**TG 16:0_38:7**

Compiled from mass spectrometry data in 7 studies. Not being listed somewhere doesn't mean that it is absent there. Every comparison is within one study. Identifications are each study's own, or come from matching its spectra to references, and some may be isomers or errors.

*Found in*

blood serum (Bos taurus)  1 study
blood plasma (Homo sapiens)  1 study
T3M4 cells (Homo sapiens)  1 study
liver (Mus musculus)  1 study
liver tumor (Mus musculus)  1 study
blood plasma (Mus musculus)  1 study
liver (Rattus norvegicus)  1 study

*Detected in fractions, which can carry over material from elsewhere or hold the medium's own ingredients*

SH-SY5Y cells, endolysosomes (Homo sapiens)  1 study

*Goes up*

long-chain triglyceride ketogenic diet vs control diet, in plasma of mice bearing A375 human melanoma xenografts: 2.4× (n=11)
LCT-MCT ketogenic diet vs control diet, in plasma of mice bearing A375 human melanoma xenografts: 2.1× (n=10)
long-chain triglyceride ketogenic diet vs control diet, in plasma of mice bearing WM3000 human melanoma xenografts: 2.7× (n=12)
LCT-MCT ketogenic diet vs control diet, in plasma of mice bearing WM3000 human melanoma xenografts: 2.6× (n=12)
high fat diet vs control diet, both PBS injected, in liver of adult male C57BL/6N mice: 6.6× (n=4)